**Anti-hnRNP R immunoprecipitates from the somatodendritic compartment of Hnrnpr knockout versus wild-type mouse motoneurons**

Primary motoneurons from embryonic mouse lumbar spinal cord were grown in compartmentalized microfluidic chambers, and the somatodendritic side was harvested separately from the axons. Proteins were immunoprecipitated with an antibody against hnRNP R, an RNA-binding protein involved in axonal mRNA transport and local translation. The pull-downs from Hnrnpr knockout neurons, which lack exons 1 to 5 of the gene, show what the antibody captures when its target is missing.

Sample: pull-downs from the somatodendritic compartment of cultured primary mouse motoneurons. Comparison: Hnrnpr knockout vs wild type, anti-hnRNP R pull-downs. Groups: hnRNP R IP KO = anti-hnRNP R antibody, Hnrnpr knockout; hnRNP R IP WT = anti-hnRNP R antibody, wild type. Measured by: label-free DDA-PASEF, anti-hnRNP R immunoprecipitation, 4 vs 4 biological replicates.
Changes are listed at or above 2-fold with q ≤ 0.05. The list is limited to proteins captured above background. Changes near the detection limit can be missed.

Of 1474 proteins tested, none was higher and 1 lower in “hnRNP R IP KO” than in “hnRNP R IP WT”.

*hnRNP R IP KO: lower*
- Hnrnpr Heterogeneous nuclear ribonucleoprotein Q [Q8VHM5]; 7.9x, 4/4 agree

hnRNP R itself is about eightfold lower in the knockout pull-downs, which confirms loss of the bait. Its protein group carries the gene name Hnrnpr but is labelled with the name of its close paralog hnRNP Q, because the two share peptides.